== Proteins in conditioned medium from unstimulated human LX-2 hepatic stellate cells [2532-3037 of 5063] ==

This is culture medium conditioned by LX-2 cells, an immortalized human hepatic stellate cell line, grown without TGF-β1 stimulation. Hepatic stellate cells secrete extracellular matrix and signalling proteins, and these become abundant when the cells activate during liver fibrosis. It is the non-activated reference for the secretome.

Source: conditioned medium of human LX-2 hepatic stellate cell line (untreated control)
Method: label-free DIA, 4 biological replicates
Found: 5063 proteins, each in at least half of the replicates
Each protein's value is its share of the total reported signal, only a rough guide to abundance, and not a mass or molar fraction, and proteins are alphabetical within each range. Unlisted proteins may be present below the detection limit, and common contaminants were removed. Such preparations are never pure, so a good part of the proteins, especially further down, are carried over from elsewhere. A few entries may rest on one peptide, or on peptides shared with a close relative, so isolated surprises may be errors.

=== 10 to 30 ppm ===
AAGAB
AAR2
ABHD14B
ACBD5
ACO1
ACOT9
ACTR10
ACY1
ACYP2
ADO
AGO2
AK6
AKR1C2
AMIGO2
ANAPC1
ANAPC7
APLP1
APOL2
APPL1
ARFGAP1
ARFGEF1
ARIH1
ARMC10
ARSB
ASDURF
ASNS
ASPSCR1
ATG5
AURKB
B4GALNT1
B4GALT3
BABAM2
BAIAP2
BRCC3
BRD3
BRD8
C19orf53
C1QL4
C9orf78
CACNA2D1
CACTIN
CAPN5
CASP6
CASP7
CAVIN2
CBLB
CCDC12
CCDC22
CCDC47
CCDC50
CCDC86
CCDC91
CCDC93
CCN3
CD58
CD63
CD99
CD99L2
CDC40
CEP170
CEP43
CHM
CHMP1A
CHMP4A
CHMP5
CHST10
CHST12
CHTOP
CIAO2A
CIAO2B
CKB
CKS1B
CLIP2
CMAS
CMSS1
CNOT7
CNPY4
CNRIP1
COASY
COL2A1
COL4A5
COMMD1
COMMD4
COMMD5
COMMD6
COMMD9
COX6B1
CP
CPB2
CPD
CPPED1
CPSF2
CPSF4
CRELD2
CRYZL1
CSMD2
CSMD3
CWF19L1
CXCL8
CYB5B
CYFIP2
DBR1
DCAF8
DDRGK1
DDX19A
DDX24
DDX27
DDX47
DFFA
DHX29
DIDO1
DIS3
DLGAP4
DNAJC10
DNAJC21
DNAJC3
DOCK10
DOCK7
DPH5
DTX3L
EDC4
EFL1
EFNB1
EGFR
EIF2AK2
EIF2B2
EIF2B3
EIF2B4
EIF4G3
ELMO2
ELOA
ENG
ENY2
EPHB2
EPN1
ERBIN
ERFE
ESYT2
ETFA
EVA1A
EVC2
EXOC2
EXOC3
EXOSC5
EXOSC6
EXOSC7
EXOSC9
F11R
F13A1
F9
FABP1
FAM3A
FARP1
FAT3
FBXO22
FCHO2
FKBP14
FKBP15
FLOT1
FLOT2
FLYWCH2
FMOD
FNBP1L
FRMD5
FUT11
GAL3ST4
GALM
GALNT1
GALNT7
GAMT
GBP2
GCA
GCSH
GDF11
GFPT2
GGA3
GINS1
GLMN
GLUL
GMFG
GMPPA
GNAO1
GOLGB1
GOSR1
GPATCH11
GPC6
GPX3
GSKIP
GSTK1
GTPBP1
GUK1
GXYLT1
HAPLN1
HAPLN3
HARS2
HECTD3
HIP1R
HIRIP3
HK2
HMBS
HMGN1
HSBP1
HSDL2
HSPA4L
HYI
IFI30
IFI35
IL16
INTS9
IPO4
IRF3
ITCH
ITGA1
ITGBL1
ITSN1
IVD
KDM2A
KIAA1143
KIRREL1
KYAT1
LAMTOR3
LDB2
LECT2
LETM1
LFNG
LHPP
LIPG
LLPH
LMCD1
LRRC57
LSM14B
LZTFL1
MAGED2
MAN2B2
MAP1LC3A
MAP1S
MAPK9
MCAM
MCCC2
MCRIP1
MDP1
MEA1
MEMO1
METTL1
METTL26
MFAP1
MGME1
MRFAP1
MRPL39
MRPS28
MRRF
MT2A/MT1E/MT1G/…
MVB12A
MVK
MYO10
MYO1D
MYO1E
NACC1
NADK2
NADSYN1
NAGA
NCAPG
NCBP2
NCDN
NDE1
NDUFV2
NF2
NFATC2IP
NFKBIB
NHERF2
NHLRC2
NIP7
NLGN2
NOP16
NPC1
NRAS
NT5C3B
NUBP2
NUMB
NUP155
NUP188
NUP214
NUP37
OCLN
OGA
OGFOD1
OGFR
OPA1
OR1D4/OR1D5
OS9
OSBP2
OSBPL11
OSBPL9
OSGEP
OVCA2
P3H3
PABPC4
PAF1
PARP10
PARP14
PAWR
PAXX
PCDH12
PCDHB13
PCID2
PCTP
PCYOX1
PDCD1LG2
PDPR
PELP1
PEX19
PGK2
PHB1
PHLDB1
PIP4K2A
PIR
PKN1
PKN2
PLEKHA7
PMVK
PNPT1
POLD2
POLDIP2
POLR2I
POLR2L
POMGNT1
POR
POTEJ
PPFIA1
PPFIBP1
PPP1R13L
PPP1R8
PPP2R1B
PPP2R5E
PPP4R1
PREPL
PRIM1
PRKCA
PRXL2B
PSMG3
PTPRJ
PTPRM
PTPRS
PXK
PYCR3
RAB11FIP5
RAB1A
RAB22A
RAB32
RAB3GAP2
RABEP1
RABGAP1
RABGGTB
RAMAC
RANBP9
RAP1A
RASA1
RBFOX3/RBFOX2
RBM14
RBM4B/RBM4
RBMXL1
RELCH
RETREG3
RFC2
RIDA
RING1
RMDN1
RNF20
RRAGC
RRAS
RRM2
RRP15
RTBDN
RTF2
RWDD1
SAAL1
SAR1B
SCLY
SCYL2
SDSL
SEC61B
SEH1L
SEPTIN6
SERPINA10
SERPINI1
SH3BGRL2
SH3BP4
SH3GLB2
SLC25A3
SLC25A5
SLC39A14
SLC44A1
SLC4A1AP
SLIRP
SLIT1
SMAP1
SMN1
SMNDC1
SMTN
SMYD5
SNAP23
SNAPIN
SNX15
SORT1
SPP2
SPPL2A
SPR
SRSF10
SRSF5
SRXN1
SSBP2/SSBP3
STAG1
STK38
STK4
STX3
STX4
STX5
STXBP2
SUCLG1
SUCLG2
SUCO
SULT1A1/SULT1A2
SUSD3
SYNJ2
SZRD1
TATDN1
TBC1D23
TBC1D5
TBCE
TFPI2
THBS4
THOC5
TINAGL1
TKFC
TLL1/TLL2
TLN2
TMC4
TMED4
TMEM109
TMEM132A
TMEM237
TNFRSF11B
TNFSF4
TNPO2
TOLLIP
TOM1L1
TOP2B
TPBG
TRA2A
TRIP12
TRMT1
TRMT11
TRMT112
TRMT5
TRMT61A
TRNT1
TSC22D4
TSEN15
TTN
TUBGCP2
TXN2
UBA5
UBA7
UBE2B
UBE2D1/UBE2D4
UBE2E1
UBE2T
UBE4A
UBL4A
UFL1
UHRF1
UMPS
UPF3B
URM1
UTRN
VAMP3
VAMP5
VAMP7
VDAC1
VNN2
VPS28
VPS33A
VPS51
VTI1A
WASHC2A
WASHC3
WASHC5
WASL
WDR36
WDR44
WDR45B
WDR75
WIPF2
WNT5B
WTAP
XAB2
XPC
XPO4
XPO6
XXYLT1
YBX3
ZC3H15
ZC3HAV1
ZFP91
ZFYVE21
ZNF106